**V5IES6 (Putative peritrophic membrane chitin binding protein) in Ixodes ricinus**

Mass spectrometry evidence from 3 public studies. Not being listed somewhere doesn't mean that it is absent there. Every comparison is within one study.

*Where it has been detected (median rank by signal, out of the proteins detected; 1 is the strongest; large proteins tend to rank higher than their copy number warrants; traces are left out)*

• midgut | rank 300 of 820 (3 studies, 100 to 310)

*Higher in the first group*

• midgut of Ixodes ricinus nymphs; two days of feeding vs unfed: 11× (n=3)
• midgut of Ixodes ricinus nymphs; fully fed vs unfed: 5.6× (n=3)
• midgut of adult female Ixodes ricinus ticks; 1 day of feeding vs unfed: 21× (n=3)
• midgut of adult female Ixodes ricinus ticks; 3 days of feeding vs unfed: 18× (n=3)
• midgut of adult female Ixodes ricinus ticks; 5 days of feeding vs unfed: 9.2× (n=3)
• midgut of adult female Ixodes ricinus ticks; 4 days after detachment vs unfed: 2× (n=3)
• midgut of adult female Ixodes ricinus ticks; 6 days after detachment vs unfed: 2.1× (n=3)